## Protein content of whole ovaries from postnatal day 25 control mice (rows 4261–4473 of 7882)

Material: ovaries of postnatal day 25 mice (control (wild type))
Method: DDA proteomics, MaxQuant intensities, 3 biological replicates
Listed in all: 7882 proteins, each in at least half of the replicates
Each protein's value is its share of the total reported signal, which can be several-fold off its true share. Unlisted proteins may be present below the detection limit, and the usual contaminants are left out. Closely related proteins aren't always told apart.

Gene,Accession,Protein,Amount (ppm)
Ano1,Q8BHY3,Anoctamin-1,30
Bckdk,O55028,Branched-chain alpha-ketoacid dehydrogenase kinase,30
Ints14,Q8R3P6,Integrator complex subunit 14,30
Selenot,P62342,Thioredoxin reductase-like selenoprotein T,30
Snapin,Q9Z266,SNARE-associated protein Snapin,30
Nfkb1,P25799,Nuclear factor NF-kappa-B p105 subunit,30
Tmem9,Q9CR23,Proton-transporting V-type ATPase complex assembly regulator TMEM9,30
Rgs10,Q9CQE5,Regulator of G-protein signaling 10,30
Hars2,Q99KK9,"Histidine--tRNA ligase, mitochondrial",30
Slc25a31,Q3V132,ADP/ATP translocase 4,30
Cobll1,Q3UMF0,Cordon-bleu protein-like 1,30
Ankrd28,Q505D1,Serine/threonine-protein phosphatase 6 regulatory ankyrin repeat subunit A,30
Akt2,Q60823,RAC-beta serine/threonine-protein kinase,30
Tbc1d8b,A3KGB4,TBC1 domain family member 8B,30
Dgcr8,Q9EQM6,Microprocessor complex subunit DGCR8,30
Lipe,P54310,Hormone-sensitive lipase,30
Rrp15,Q9CYX7,RRP15-like protein,30
Med28,Q920D3,Mediator of RNA polymerase II transcription subunit 28,30
Txnip,Q8BG60,Thioredoxin-interacting protein,30
Mipep,A6H611,Mitochondrial intermediate peptidase,30
Atad2,Q8CDM1,ATPase family AAA domain-containing protein 2,30
Gigyf1,Q99MR1,GRB10-interacting GYF protein 1,30
Ftsj3,Q9DBE9,pre-rRNA 2'-O-ribose RNA methyltransferase FTSJ3,30
Lrrfip2,Q91WK0,Leucine-rich repeat flightless-interacting protein 2,30
Cfap74,Q3UY96,Cilia- and flagella-associated protein 74,30
P3h3,Q8CG70,Prolyl 3-hydroxylase 3,30
Nudt16,Q6P3D0,U8 snoRNA-decapping enzyme,29
Lbh,Q9CX60,Protein LBH,29
Yipf4,Q8C407,Protein YIPF4,29
Fgfr1op2,Q9CRA9,FGFR1 oncogene partner 2 homolog,29
Retreg3,Q9CQV4,Reticulophagy regulator 3,29
Trip12,G5E870,E3 ubiquitin-protein ligase TRIP12,29
Sgf29,Q9DA08,SAGA-associated factor 29,29
Clasp1,Q80TV8,CLIP-associating protein 1,29
Tmem115,Q9WUH1,Transmembrane protein 115,29
Isg20l2,Q3U1G5,Interferon-stimulated 20 kDa exonuclease-like 2,29
Psmg4,P0C7N9,Proteasome assembly chaperone 4,29
Eri1,Q7TMF2,3'-5' exoribonuclease 1,29
Golga5,Q9QYE6,Golgin subfamily A member 5,29
Nes,Q6P5H2,Nestin,29
Gins4,Q99LZ3,DNA replication complex GINS protein SLD5,29
Sema7a,Q9QUR8,Semaphorin-7A,29
Mrpl40,Q9Z2Q5,Large ribosomal subunit protein mL40,29
Aup1,P70295,Lipid droplet-regulating VLDL assembly factor AUP1,29
Polr1e,Q8K202,DNA-directed RNA polymerase I subunit RPA49,29
Alcam,Q61490,CD166 antigen,29
Tex10,Q3URQ0,Testis-expressed protein 10,29
Enpp1,P06802,Ectonucleotide pyrophosphatase/phosphodiesterase family member 1,29
Crabp2,P22935,Cellular retinoic acid-binding protein 2,29
Mios,Q8VE19,GATOR2 complex protein MIOS,29
Alg10b,Q3UGP8,"Dol-P-Glc:Glc(2)Man(9)GlcNAc(2)-PP-Dol alpha-1,2-glucosyltransferase",29
Aacs,Q9D2R0,Acetoacetyl-CoA synthetase,29
Aifm2,Q8BUE4,Ferroptosis suppressor protein 1,29
Unk,Q8BL48,RING finger protein unkempt homolog,29
Hemk2,Q6SKR2,Methyltransferase HEMK2,29
Echdc1,Q9D9V3,Ethylmalonyl-CoA decarboxylase,29
Dido1,Q8C9B9,Death-inducer obliterator 1,29
Skt,A2AQ25,Sickle tail protein,29
Mier1,Q5UAK0,Mesoderm induction early response protein 1,29
Cks1b,P61025,Cyclin-dependent kinases regulatory subunit 1,29
Plaat3,Q8R3U1,Phospholipase A and acyltransferase 3,29
Atp6v1d,P57746,V-type proton ATPase subunit D,29
Mrpl49,Q9CQ40,Large ribosomal subunit protein mL49,29
Iba57,Q8CAK1,"Iron-sulfur cluster assembly factor IBA57, mitochondrial",29
Ric8a,Q3TIR3,Chaperone Ric-8A,29
Hivep2,Q3UHF7,Transcription factor HIVEP2,29
Pkn1,P70268,Serine/threonine-protein kinase N1,29
Tuba3a,P05214,Tubulin alpha-3 chain,29
Cbr2,P08074,Carbonyl reductase [NADPH] 2,29
Cdk7,Q03147,Cyclin-dependent kinase 7,29
Rab27b,Q99P58,Ras-related protein Rab-27B,29
Tpk1,Q9R0M5,Thiamine pyrophosphokinase 1,29
Phf14,Q9D4H9,PHD finger protein 14,29
Cxadr,P97792,Coxsackievirus and adenovirus receptor homolog,29
Cebpb,P28033,CCAAT/enhancer-binding protein beta,29
K1143_MOUSE,Q8K039,Uncharacterized protein KIAA1143 homolog,29
Eml1,Q05BC3,Echinoderm microtubule-associated protein-like 1,29
Gopc,Q8BH60,Golgi-associated PDZ and coiled-coil motif-containing protein,29
Mff,Q6PCP5,Mitochondrial fission factor,29
Ccdc51,Q3URS9,Mitochondrial potassium channel,29
Arhgef2,Q60875,Rho guanine nucleotide exchange factor 2,29
Arl5a,Q80ZU0,ADP-ribosylation factor-like protein 5A,29
Vma22,Q8VE99,Vacuolar ATPase assembly protein VMA22,29
Slc38a3,Q9DCP2,Sodium-coupled neutral amino acid transporter 3,29
Afg2b,A0A7N9VSG0,ATPase family gene 2 protein homolog B,29
Taf1,Q80UV9,Transcription initiation factor TFIID subunit 1,29
Fv4,P11370,Retrovirus-related Env polyprotein from Fv-4 locus,29
Ttc5,Q99LG4,Tetratricopeptide repeat protein 5,29
Col5a1,O88207,Collagen alpha-1(V) chain,29
Tceal5,Q8CCT4,Transcription elongation factor A protein-like 5,29
Mocs2,Q9Z224,Molybdopterin synthase sulfur carrier subunit,29
Scrn3,Q3TMH2,Secernin-3,29
Edem3,Q2HXL6,ER degradation-enhancing alpha-mannosidase-like protein 3,29
Stk10,O55098,Serine/threonine-protein kinase 10,29
Vps51,Q3UVL4,Vacuolar protein sorting-associated protein 51 homolog,29
Braf,P28028,Serine/threonine-protein kinase B-raf,29
Tgfbr3,O88393,Transforming growth factor beta receptor type 3,29
Ddrgk1,Q80WW9,DDRGK domain-containing protein 1,29
Inf2,Q0GNC1,Inverted formin-2,29
Sdhaf4,Q8BTE0,"Succinate dehydrogenase assembly factor 4, mitochondrial",29
Med25,Q8VCB2,Mediator of RNA polymerase II transcription subunit 25,29
Dcaf13,Q6PAC3,DDB1- and CUL4-associated factor 13,29
Coq4,Q8BGB8,"Ubiquinone biosynthesis protein COQ4 homolog, mitochondrial",29
Khdc4,Q3TCX3,KH homology domain-containing protein 4,29
Pip4p1,Q3TWL2,"Type 1 phosphatidylinositol 4,5-bisphosphate 4-phosphatase",29
Rufy3,Q9D394,Protein RUFY3,29
Tbc1d9b,Q5SVR0,TBC1 domain family member 9B,29
Ptpn6,P29351,Tyrosine-protein phosphatase non-receptor type 6,29
Dctn5,Q9QZB9,Dynactin subunit 5,29
Ctu2,Q3U308,Cytoplasmic tRNA 2-thiolation protein 2,29
Arhgap18,Q8K0Q5,Rho GTPase-activating protein 18,29
Kpna1,Q60960,Importin subunit alpha-5,29
Tbl1xr1,Q8BHJ5,F-box-like/WD repeat-containing protein TBL1XR1,29
Imp3,Q921Y2,U3 small nucleolar ribonucleoprotein protein IMP3,29
Coq5,Q9CXI0,"2-methoxy-6-polyprenyl-1,4-benzoquinol methylase, mitochondrial",28
Pm20d2,A3KG59,Xaa-Arg dipeptidase,28
Terf2,O35144,Telomeric repeat-binding factor 2,28
Uba7,Q9DBK7,Ubiquitin-like modifier-activating enzyme 7,28
Zfp36l1,P23950,mRNA decay activator protein ZFP36L1,28
Map4k5,Q8BPM2,Mitogen-activated protein kinase kinase kinase kinase 5,28
Dtnb,O70585,Dystrobrevin beta,28
Slc15a4,Q91W98,Solute carrier family 15 member 4,28
Armc6,Q8BNU0,Armadillo repeat-containing protein 6,28
Far1,Q922J9,Fatty acyl-CoA reductase 1,28
Xpc,P51612,DNA repair protein complementing XP-C cells homolog,28
Tacc2,Q9JJG0,Transforming acidic coiled-coil-containing protein 2,28
Alkbh6,Q8K2U2,Probable RNA/DNA demethylase ALKBH6,28
Gins3,Q9CY94,DNA replication complex GINS protein PSF3,28
Esf1,Q3V1V3,ESF1 homolog,28
Lonp2,Q9DBN5,"Lon protease homolog 2, peroxisomal",28
Sash1,P59808,SAM and SH3 domain-containing protein 1,28
Efr3a,Q8BG67,Protein EFR3 homolog A,28
Lsg1,Q3UM18,Large subunit GTPase 1 homolog,28
Mcu,Q3UMR5,"Calcium uniporter protein, mitochondrial",28
Aff2,O55112,AF4/FMR2 family member 2,28
Ccdc8,D3YZV8,Coiled-coil domain-containing protein 8 homolog,28
KV5AB_MOUSE,P01644,Ig kappa chain V-V region HP R16.7,28
Bcs1l,Q9CZP5,Mitochondrial chaperone BCS1,28
Nsd1,O88491,"Histone-lysine N-methyltransferase, H3 lysine-36 specific",28
Tmem119,Q8R138,Transmembrane protein 119,28
Dhrs7b,Q99J47,Dehydrogenase/reductase SDR family member 7B,28
Rfx5,Q9JL61,DNA-binding protein Rfx5,28
Setdb1,O88974,Histone-lysine N-methyltransferase SETDB1,28
Nkiras2,Q9CR56,NF-kappa-B inhibitor-interacting Ras-like protein 2,28
Dnajc16,Q80TN4,DnaJ homolog subfamily C member 16,28
Bloc1s1,O55102,Biogenesis of lysosome-related organelles complex 1 subunit 1,28
Fam120c,Q8C3F2,Constitutive coactivator of PPAR-gamma-like protein 2,28
Rtn4ip1,Q924D0,"NAD(P)H oxidoreductase RTN4IP1, mitochondrial",28
Rpp25l,Q99JH1,Ribonuclease P protein subunit p25-like protein,28
ENV1_MOUSE,P10404,MLV-related proviral Env polyprotein,28
Crbn,Q8C7D2,Protein cereblon,28
Ago1,Q8CJG1,Protein argonaute-1,28
Thada,A8C756,tRNA (32-2'-O)-methyltransferase regulator THADA,28
Gcc2,Q8CHG3,GRIP and coiled-coil domain-containing protein 2,28
Cdkn2c,Q60772,Cyclin-dependent kinase 4 inhibitor C,28
Nme4,Q9WV84,"Nucleoside diphosphate kinase, mitochondrial",28
Slc30a9,Q5IRJ6,"Proton-coupled zinc antiporter SLC30A9, mitochondrial",28
Psen1,P49769,Presenilin-1,28
Eif1ad,Q3THJ3,Probable RNA-binding protein EIF1AD,28
rp9,P97762,Retinitis pigmentosa 9 protein homolog,28
Ptprf,A2A8L5,Receptor-type tyrosine-protein phosphatase F,28
Sema4b,Q62179,Semaphorin-4B,28
Fam168a,Q8BGZ2,Protein FAM168A,28
Frmd8,Q3UFK8,FERM domain-containing protein 8,28
Trim32,Q8CH72,E3 ubiquitin-protein ligase TRIM32,28
Rsrc1,Q9DBU6,Serine/Arginine-related protein 53,28
Niban2,Q8R1F1,Protein Niban 2,28
Abcc1,O35379,Multidrug resistance-associated protein 1,28
Fyco1,Q8VDC1,FYVE and coiled-coil domain-containing protein 1,28
Pole4,Q9CQ36,DNA polymerase epsilon subunit 4,28
Spon1,Q8VCC9,Spondin-1,28
Nubp1,Q9R060,Cytosolic Fe-S cluster assembly factor NUBP1,28
Arl6ip1,Q9JKW0,ADP-ribosylation factor-like protein 6-interacting protein 1,28
Arhgef12,Q8R4H2,Rho guanine nucleotide exchange factor 12,28
Mki67,E9PVX6,Proliferation marker protein Ki-67,28
Patz1,Q5NBY9,POZ (BTB) and AT hook-containing zinc finger 1,28
Psmg3,Q9CZH3,Proteasome assembly chaperone 3,28
Nudt7,Q99P30,Peroxisomal coenzyme A diphosphatase NUDT7,28
Bnc2,Q8BMQ3,Zinc finger protein basonuclin-2,28
Lars2,Q8VDC0,"Probable leucine--tRNA ligase, mitochondrial",28
Zmym2,Q9CU65,Zinc finger MYM-type protein 2,28
Ppm1f,Q8CGA0,Protein phosphatase 1F,28
RO60,O08848,RNA-binding protein Ro60,28
Mlh1,Q9JK91,DNA mismatch repair protein Mlh1,28
Ints7,Q7TQK1,Integrator complex subunit 7,28
Nuf2,Q99P69,Kinetochore protein Nuf2,28
Cog2,Q921L5,Conserved oligomeric Golgi complex subunit 2,28
Tdp1,Q8BJ37,Tyrosyl-DNA phosphodiesterase 1,28
Kif1b,Q60575,Kinesin-like protein KIF1B,28
Dpcd,Q8BPA8,Protein DPCD,28
Crtc2,Q3U182,CREB-regulated transcription coactivator 2,28
Adck5,Q80V03,Uncharacterized aarF domain-containing protein kinase 5,28
Lclat1,Q3UN02,Lysocardiolipin acyltransferase 1,28
Mcpt4,P21812,Mast cell protease 4,28
Smg1,Q8BKX6,Serine/threonine-protein kinase SMG1,28
Dph1,Q5NCQ5,2-(3-amino-3-carboxypropyl)histidine synthase subunit 1,28
Pid1,Q3UBG2,"PTB-containing, cubilin and LRP1-interacting protein",28
Cog3,Q8CI04,Conserved oligomeric Golgi complex subunit 3,28
Lrrfip1,Q3UZ39,Leucine-rich repeat flightless-interacting protein 1,28
Med1,Q925J9,Mediator of RNA polymerase II transcription subunit 1,27
Naa20,P61600,N-alpha-acetyltransferase 20,27
Itsn2,Q9Z0R6,Intersectin-2,27
Wbp4,Q61048,WW domain-binding protein 4,27
Ddx47,Q9CWX9,Probable ATP-dependent RNA helicase DDX47,27
Riok3,Q9DBU3,Serine/threonine-protein kinase RIO3,27
Ints12,Q9D168,Integrator complex subunit 12,27
Pknox1,O70477,Homeobox protein PKNOX1,27
Abcb10,Q9JI39,"ATP-binding cassette sub-family B member 10, mitochondrial",27
Vwa1,Q8R2Z5,von Willebrand factor A domain-containing protein 1,27
Pomp,Q9CQT5,Proteasome maturation protein,27
Npr2,Q6VVW5,Atrial natriuretic peptide receptor 2,27
Septin5,Q9Z2Q6,Septin-5,27
Gata6,Q61169,Transcription factor GATA-6,27